Cavia porcellus Sfpq – RRM domain-containing protein

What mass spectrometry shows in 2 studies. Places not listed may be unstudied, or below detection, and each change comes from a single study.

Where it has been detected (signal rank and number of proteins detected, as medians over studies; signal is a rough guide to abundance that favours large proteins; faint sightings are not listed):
retina | #330 of 6600 (1 study)
sclera | #700 of 6100 (1 study)
choroid | #780 of 6700 (1 study)
cochlea | #540 of 1300 (1 study)